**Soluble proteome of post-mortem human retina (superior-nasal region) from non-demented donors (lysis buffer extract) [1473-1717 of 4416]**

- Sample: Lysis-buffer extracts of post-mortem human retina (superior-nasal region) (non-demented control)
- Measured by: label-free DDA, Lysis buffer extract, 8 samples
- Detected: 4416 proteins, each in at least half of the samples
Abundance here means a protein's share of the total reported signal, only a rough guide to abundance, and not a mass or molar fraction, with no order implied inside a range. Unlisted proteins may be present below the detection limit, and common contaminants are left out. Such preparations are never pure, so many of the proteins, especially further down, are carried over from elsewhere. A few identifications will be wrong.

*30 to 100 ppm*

| gene | protein name | usual location |
| --- | --- | --- |
| AASS | Alpha-aminoadipic semialdehyde synthase, mitochondrial | mitochondrion |
| ABHD14B | Putative protein-lysine deacylase ABHD14B | cytoplasm and nucleus |
| ABHD16A | Phosphatidylserine lipase ABHD16A | membrane |
| ACAD9 | Complex I assembly factor ACAD9, mitochondrial | mitochondrion |
| ACP2 | Lysosomal acid phosphatase | lysosome |
| ACTR10 | Actin-related protein 10 | cytoplasm and cytoskeleton |
| AFDN | Afadin | cell junction and adherens junction |
| AIMP1 | Aminoacyl tRNA synthase complex-interacting multifunctional protein 1 | nucleus and cytoplasm |
| AIPL1 | Aryl-hydrocarbon-interacting protein-like 1 | cytoplasm and nucleus |
| AKAP7 | A-kinase anchor protein 7 isoform gamma | nucleus and cytoplasm |
| ALDH3A1 | Aldehyde dehydrogenase, dimeric NADP-preferring | cytoplasm |
| ANXA3 | Annexin A3 |  |
| AP2B1 | AP-2 complex subunit beta | cell membrane and membrane |
| AP2M1 | AP-2 complex subunit mu | cell membrane and membrane |
| APCS | Serum amyloid P-component | secreted |
| APOH | Beta-2-glycoprotein 1 | secreted |
| ARL6IP1 | ADP-ribosylation factor-like protein 6-interacting protein 1 | endomembrane system and endoplasmic reticulum |
| ARPC5L | Actin-related protein 2/3 complex subunit 5-like protein | cytoplasm and cytoskeleton |
| B4GAT1 | Beta-1,4-glucuronyltransferase 1 | Golgi |
| BAG6 | Large proline-rich protein BAG6 | cytoplasm and cytosol |
| BCO2 | Carotenoid-cleaving dioxygenase, mitochondrial | mitochondrion |
| BOLA2 | BolA-like protein 2 | cytoplasm and nucleus |
| BPGM | Bisphosphoglycerate mutase |  |
| BPNT1 | 3'(2'),5'-bisphosphate nucleotidase 1 |  |
| BUB3 | Mitotic checkpoint protein BUB3 | nucleus and chromosome |
| C2 | Complement C2 | secreted and cell surface |
| CA5B | Carbonic anhydrase 5B, mitochondrial | mitochondrion |
| CACNA2D2 | Voltage-dependent calcium channel subunit alpha-2/delta-2 | membrane |
| CAMK1D | Calcium/calmodulin-dependent protein kinase type 1D | cytoplasm and nucleus |
| CAMK2D | Calcium/calmodulin-dependent protein kinase type II subunit delta | cell membrane and sarcolemma |
| CAP2 | Adenylyl cyclase-associated protein 2 | cell membrane |
| CAPZA1 | F-actin-capping protein subunit alpha-1 | cytoplasm and cytoskeleton |
| CASKIN1 | Caskin-1 | cytoplasm |
| CD109 | CD109 antigen | cell membrane |
| CD99L2 | CD99 antigen-like protein 2 | cell membrane and cell junction |
| CDC5L | Cell division cycle 5-like protein | nucleus and cytoplasm |
| CDH2 | Cadherin-2 | cell membrane and sarcolemma |
| CDS2 | Phosphatidate cytidylyltransferase 2 | endoplasmic reticulum |
| CDV3 | Protein CDV3 homolog | cytoplasm |
| CELF2 | CUGBP Elav-like family member 2 | nucleus and cytoplasm |
| CEP170 | Centrosomal protein of 170 kDa | cytoplasm and cytoskeleton |
| CHCHD3 | MICOS complex subunit MIC19 | mitochondrion and cytoplasm |
| CHCHD6 | MICOS complex subunit MIC25 | mitochondrion |
| CHGB | Secretogranin-1 | secreted |
| CHORDC1 | Cysteine and histidine-rich domain-containing protein 1 |  |
| CLASP2 | CLIP-associating protein 2 | cytoplasm and cytoskeleton |
| CMAS | N-acylneuraminate cytidylyltransferase | nucleus |
| CNBP | CCHC-type zinc finger nucleic acid binding protein | nucleus and cytoplasm |
| CNPY4 | Protein canopy homolog 4 | secreted |
| COPB2 | Coatomer subunit beta' | cytoplasm and cytosol |
| CPLX2 | Complexin-2 | cytoplasm and cytosol |
| CRACDL | CRACD-like protein |  |
| CRIP2 | Cysteine-rich protein 2 |  |
| CROT | Peroxisomal carnitine O-octanoyltransferase | peroxisome |
| CSTF2 | Cleavage stimulation factor subunit 2 | nucleus |
| CTBP1 | C-terminal-binding protein 1 | cytoplasm and nucleus |
| CUTA | Protein CutA |  |
| DAG1 | Dystroglycan 1 | secreted and extracellular space |
| DCLK1 | Serine/threonine-protein kinase DCLK1 |  |
| DDHD2 | Triacylglycerol hydrolase DDHD2 | cytoplasm and cytosol |
| DERA | Deoxyribose-phosphate aldolase | cytoplasm and cytoplasmic granule |
| DLG1 | Disks large homolog 1 | cell membrane and basolateral cell membrane |
| DLG3 | Disks large homolog 3 |  |
| DNAJB2 | DnaJ homolog subfamily B member 2 | cytoplasm and nucleus |
| DNAJC6 | Auxilin | cytoplasmic vesicle and clathrin-coated vesicle |
| DPM3 | Dolichol-phosphate mannosyltransferase subunit 3 | endoplasmic reticulum |
| DPYD | Dihydropyrimidine dehydrogenase [NADP(+)] | cytoplasm |
| DST | Dystonin | cytoplasm and cytoskeleton |
| DYNLL1 | Dynein light chain 1, cytoplasmic | cytoplasm and cytoskeleton |
| ECHDC1 | Ethylmalonyl-CoA decarboxylase | cytoplasm and cytosol |
| EDF1 | Endothelial differentiation-related factor 1 | cytoplasm and nucleus |
| EFHD2 | EF-hand domain-containing protein D2 | membrane raft |
| EIF3G | Eukaryotic translation initiation factor 3 subunit G | cytoplasm and nucleus |
| ENGASE | Cytosolic endo-beta-N-acetylglucosaminidase | cytoplasm and cytosol |
| ENPP2 | Autotaxin | secreted |
| EPHB2 | Ephrin type-B receptor 2 | cell membrane and cell projection |
| ERGIC1 | Endoplasmic reticulum-Golgi intermediate compartment protein 1 | endoplasmic reticulum and Golgi |
| ERO1A | ERO1-like protein alpha | endoplasmic reticulum and Golgi |
| EYS | Protein eyes shut homolog | cell projection and cilium |
| FAIM | Fas apoptotic inhibitory molecule 1 | cytoplasm |
| FARSA | Phenylalanine--tRNA ligase alpha subunit | cytoplasm |
| FDX1 | Adrenodoxin, mitochondrial | mitochondrion |
| FLYWCH2 | FLYWCH family member 2 |  |
| FN3K | Fructosamine-3-kinase |  |
| FUBP3 | Far upstream element-binding protein 3 | nucleus |
| GABARAPL2 | Gamma-aminobutyric acid receptor-associated protein-like 2 | cytoplasmic vesicle and autophagosome |
| GCSH | Glycine cleavage system H protein, mitochondrial | mitochondrion |
| GGT7 | Glutathione hydrolase 7 | membrane |
| GK | Glycerol kinase | mitochondrion and nucleus |
| GLTP | Glycolipid transfer protein | cytoplasm |
| GMDS | GDP-mannose 4,6 dehydratase |  |
| GMPPB | Mannose-1-phosphate guanylyltransferase catalytic subunit beta | cytoplasm |
| GNG2 | Guanine nucleotide-binding protein G(I)/G(S)/G(O) subunit gamma-2 | cell membrane |
| GNGT2 | Guanine nucleotide-binding protein G(I)/G(S)/G(O) subunit gamma-T2 | cell membrane |
| GOLGA3 | Golgin subfamily A member 3 | cytoplasm and Golgi |
| GPHN | Gephyrin | postsynaptic cell membrane and cell membrane |
| GPNMB | Transmembrane glycoprotein NMB | cell membrane and melanosome membrane |
| GPT | Alanine aminotransferase 1 | cytoplasm |
| GRIPAP1 | GRIP1-associated protein 1 | early endosome membrane and recycling endosome membrane |
| GRK1 | Rhodopsin kinase GRK1 | membrane and cell projection |
| GTF2I | General transcription factor II-I | cytoplasm and nucleus |
| H1-10 | Histone H1.10 | nucleus and chromosome |
| H2AZ2 | Histone H2A.V | nucleus and chromosome |
| HADH | Hydroxyacyl-coenzyme A dehydrogenase, mitochondrial | mitochondrion |
| HCFC1 | Host cell factor 1 | cytoplasm and nucleus |
| HIBCH | 3-hydroxyisobutyryl-CoA hydrolase, mitochondrial | mitochondrion |
| HLA-DRA | HLA class II histocompatibility antigen, DR alpha chain | cell membrane and endoplasmic reticulum |
| HNMT | Histamine N-methyltransferase | cytoplasm |
| HSP90AA5P | Putative heat shock protein HSP 90-alpha A5 | cytoplasm |
| ICAM5 | Intercellular adhesion molecule 5 | membrane |
| IPO5 | Importin-5 | cytoplasm and nucleus |
| ITGB1 | Integrin beta-1 | cell membrane and cell projection |
| ITGB4 | Integrin beta-4 | cell membrane and cell junction |
| KCNB1 | Potassium voltage-gated channel subfamily B member 1 | cell membrane and perikaryon |
| KNG1 | Kininogen-1 | secreted and extracellular space |
| LAMP1 | Lysosome-associated membrane glycoprotein 1 | lysosome and endosome membrane |
| LDHAL6A | L-lactate dehydrogenase A-like 6A | cytoplasm |
| LIN7A | Protein lin-7 homolog A | cell membrane and basolateral cell membrane |
| LIN7C | Protein lin-7 homolog C | cell membrane and basolateral cell membrane |
| LMAN1 | Protein ERGIC-53 | endoplasmic reticulum and Golgi |
| LONP1 | Lon protease homolog, mitochondrial | mitochondrion |
| LSS | Lanosterol synthase | endoplasmic reticulum |
| MAG | Myelin-associated glycoprotein | cell membrane and membrane raft |
| MCAM | Cell surface glycoprotein MUC18 | membrane |
| MFGE8 | Lactadherin | membrane and secreted |
| MPP2 | MAGUK p55 subfamily member 2 | cytoplasm and cytoskeleton |
| MRPL12 | Large ribosomal subunit protein bL12m | mitochondrion |
| MRPL43 | Large ribosomal subunit protein mL43 | mitochondrion |
| MTCH1 | Mitochondrial carrier homolog 1 | mitochondrion |
| MTHFD1 | C-1-tetrahydrofolate synthase, cytoplasmic | cytoplasm |
| MYEF2 | Myelin expression factor 2 | nucleus |
| NAGA | Alpha-N-acetylgalactosaminidase | lysosome |
| NCAM2 | Neural cell adhesion molecule 2 | cell membrane |
| NCLN | BOS complex subunit NCLN | endoplasmic reticulum |
| NDUFA12 | NADH dehydrogenase [ubiquinone] 1 alpha subcomplex subunit 12 | mitochondrion |
| NDUFA5 | NADH dehydrogenase [ubiquinone] 1 alpha subcomplex subunit 5 | mitochondrion |
| NEBL | Nebulette | cytoplasm |
| OCIAD1 | OCIA domain-containing protein 1 | endosome |
| OPA3 | Optic atrophy 3 protein | mitochondrion |
| OPN1MW | Medium-wave-sensitive opsin 1 | cell membrane |
| PA2G4 | Proliferation-associated protein 2G4 | cytoplasm and nucleus |
| PAFAH1B3 | Platelet-activating factor acetylhydrolase IB subunit alpha1 | cytoplasm |
| PAICS | Bifunctional phosphoribosylaminoimidazole carboxylase/phosphoribosylaminoimidazole succinocarboxamide synthetase |  |
| PARVA | Alpha-parvin | cell junction and focal adhesion |
| PBXIP1 | Pre-B-cell leukemia transcription factor-interacting protein 1 | cytoplasm and cytoskeleton |
| PDE2A | cGMP-dependent 3',5'-cyclic phosphodiesterase | cell membrane and mitochondrion |
| PDIA6 | Protein disulfide-isomerase A6 | endoplasmic reticulum and cell membrane |
| PFDN6 | Prefoldin subunit 6 |  |
| PI4KA | Phosphatidylinositol 4-kinase alpha | cytoplasm and cell membrane |
| PITPNA | Phosphatidylinositol transfer protein alpha isoform | cytoplasm and nucleus |
| PITRM1 | Presequence protease, mitochondrial | mitochondrion |
| PLD3 | 5'-3' exonuclease PLD3 | endoplasmic reticulum and lysosome |
| PLEKHO2 | Pleckstrin homology domain-containing family O member 2 |  |
| PLS3 | Plastin-3 | cytoplasm |
| PNMA6F | Paraneoplastic antigen Ma6F |  |
| PPL | Periplakin | cell junction and desmosome |
| PPP1CB | Serine/threonine-protein phosphatase PP1-beta catalytic subunit | cytoplasm and nucleus |
| PPP5C | Serine/threonine-protein phosphatase 5 | nucleus and cytoplasm |
| PPT1 | Palmitoyl-protein thioesterase 1 | lysosome and secreted |
| PRDX4 | Peroxiredoxin-4 | cytoplasm and endoplasmic reticulum |
| PRPF19 | Pre-mRNA-processing factor 19 | nucleus and nucleoplasm |
| PRPS2 | Ribose-phosphate pyrophosphokinase 2 |  |
| PRPSAP1 | Phosphoribosyl pyrophosphate synthase-associated protein 1 |  |
| PSMB8 | Proteasome subunit beta type-8 | cytoplasm and nucleus |
| PSMB9 | Proteasome subunit beta type-9 | cytoplasm and nucleus |
| PSMC1 | 26S proteasome regulatory subunit 4 | cytoplasm and nucleus |
| PSMC5 | 26S proteasome regulatory subunit 8 | cytoplasm and nucleus |
| PSMD10 | 26S proteasome non-ATPase regulatory subunit 10 | cytoplasm and nucleus |
| PTGES2 | Prostaglandin E synthase 2 | Golgi and cytoplasm |
| PTK2B | Protein-tyrosine kinase 2-beta | cytoplasm and perinuclear region |
| PTPA | Serine/threonine-protein phosphatase 2A activator | cytoplasm and nucleus |
| PYM1 | Partner of Y14 and mago | cytoplasm and nucleus |
| RAB24 | Ras-related protein Rab-24 | cytoplasm and cytosol |
| RALA | Ras-related protein Ral-A | cell membrane and cleavage furrow |
| RAP2B | Ras-related protein Rap-2b | recycling endosome membrane |
| RBM3 | RNA-binding protein 3 | nucleus and cytoplasm |
| RBMXL1 | RNA binding motif protein, X-linked-like-1 | nucleus |
| RDH12 | Retinol dehydrogenase 12 | endoplasmic reticulum |
| REEP2 | Receptor expression-enhancing protein 2 | membrane |
| REEP6 | Receptor expression-enhancing protein 6 | endoplasmic reticulum and cytoplasmic vesicle |
| RPA1 | Replication protein A 70 kDa DNA-binding subunit | nucleus and pml body |
| RPL15 | Large ribosomal subunit protein eL15 | cytoplasm |
| RPL19 | Large ribosomal subunit protein eL19 | cytoplasm |
| RPL21 | Large ribosomal subunit protein eL21 | cytoplasm and cytosol |
| RPL31 | Large ribosomal subunit protein eL31 | cytoplasm |
| RPL34 | Large ribosomal subunit protein eL34 | cytoplasm and cytosol |
| RPL35 | Large ribosomal subunit protein uL29 | cytoplasm |
| RPL8 | Large ribosomal subunit protein uL2 | cytoplasm |
| RPN2 | Dolichyl-diphosphooligosaccharide--protein glycosyltransferase subunit 2 | endoplasmic reticulum |
| RPS10 | Small ribosomal subunit protein eS10 | cytoplasm and nucleus |
| RPS14 | Small ribosomal subunit protein uS11 | cytoplasm and nucleus |
| RPS27 | Small ribosomal subunit protein eS27 | cytoplasm and nucleus |
| RPS28 | Small ribosomal subunit protein eS28 | cytoplasm and cytosol |
| RPS7 | Small ribosomal subunit protein eS7 | cytoplasm and cytoskeleton |
| S100A4 | Protein S100-A4 | secreted and nucleus |
| S100A8 | Protein S100-A8 | secreted and cytoplasm |
| SAFB2 | Scaffold attachment factor B2 | cytoplasm and nucleus |
| SARS1 | Serine--tRNA ligase, cytoplasmic | cytoplasm and nucleus |
| SCARB2 | Lysosome membrane protein 2 | lysosome |
| SCO1 | Protein SCO1 homolog, mitochondrial | mitochondrion |
| SEC16A | Protein transport protein Sec16A | endoplasmic reticulum and Golgi |
| SEPHS1 | Selenide, water dikinase 1 | cell membrane and nucleus |
| SEPTIN4 | Septin-4 | cytoplasm and cell projection |
| SLC16A1 | Monocarboxylate transporter 1 | cell membrane and basolateral cell membrane |
| SLC17A7 | Vesicular glutamate transporter 1 | cytoplasmic vesicle and secretory vesicle |
| SLC25A11 | Mitochondrial 2-oxoglutarate/malate carrier protein | mitochondrion |
| SLC25A22 | Mitochondrial glutamate carrier 1 | mitochondrion |
| SLC25A5 | ADP/ATP translocase 2 | mitochondrion and membrane |
| SLC27A1 | Long-chain fatty acid transport protein 1 | cell membrane and endomembrane system |
| SLC4A7 | Sodium bicarbonate cotransporter 3 | basolateral cell membrane and apical cell membrane |
| SLMAP | Sarcolemmal membrane-associated protein | cell membrane and sarcolemma |
| SMC1A | Structural maintenance of chromosomes protein 1A | nucleus and chromosome |
| SMC3 | Structural maintenance of chromosomes protein 3 | nucleus and chromosome |
| SNRPD3 | Small nuclear ribonucleoprotein Sm D3 | cytoplasm and cytosol |
| SRP9 | Signal recognition particle 9 kDa protein | cytoplasm |
| SRRM2 | Serine/arginine repetitive matrix protein 2 | nucleus |
| SRSF7 | Serine/arginine-rich splicing factor 7 | nucleus and cytoplasm |
| SUGP2 | SURP and G-patch domain-containing protein 2 | nucleus |
| SV2A | Synaptic vesicle glycoprotein 2A | presynapse and cytoplasmic vesicle |
| SYMPK | Symplekin | cytoplasm and cytoskeleton |
| SYVN1 | E3 ubiquitin-protein ligase synoviolin | endoplasmic reticulum |
| TCEA1 | Transcription elongation factor A protein 1 | nucleus |
| TGFBI | Transforming growth factor-beta-induced protein ig-h3 | secreted and extracellular space |
| TIMM10 | Mitochondrial import inner membrane translocase subunit Tim10 | mitochondrion |
| TJP1 | Tight junction protein 1 | cell membrane and cell junction |
| TMEM245 | Transmembrane protein 245 | membrane |
| TMX4 | Thioredoxin-related transmembrane protein 4 | nucleus and endoplasmic reticulum |
| TNS1 | Tensin-1 | cell surface and cell junction |
| TSC22D1 | TSC22 domain family protein 1 | cytoplasm and nucleus |
| TTC1 | Tetratricopeptide repeat protein 1 |  |
| TTC38 | Tetratricopeptide repeat protein 38 |  |
| TTN | Titin | cytoplasm and nucleus |
| TXNDC5 | Thioredoxin domain-containing protein 5 | endoplasmic reticulum |
| TXNRD2 | Thioredoxin reductase 2, mitochondrial | mitochondrion |
| UBAP2L | Ubiquitin-associated protein 2-like | nucleus and chromosome |
| UBE2H | Ubiquitin-conjugating enzyme E2 H |  |
| UBE2I | SUMO-conjugating enzyme UBC9 | nucleus and cytoplasm |
| UBQLN1 | Ubiquilin-1 | cytoplasm and nucleus |
| UBXN1 | UBX domain-containing protein 1 | cytoplasm |
| UGGT1 | UDP-glucose:glycoprotein glucosyltransferase 1 | endoplasmic reticulum |
| UQCRB | Cytochrome b-c1 complex subunit 7 | mitochondrion |
| VASN | Vasorin | membrane and secreted |
| WBP11 | WW domain-binding protein 11 | nucleus and cytoplasm |
| WDR47 | WD repeat-containing protein 47 | cytoplasm and cytoskeleton |
| ZFAND2B | AN1-type zinc finger protein 2B | endoplasmic reticulum |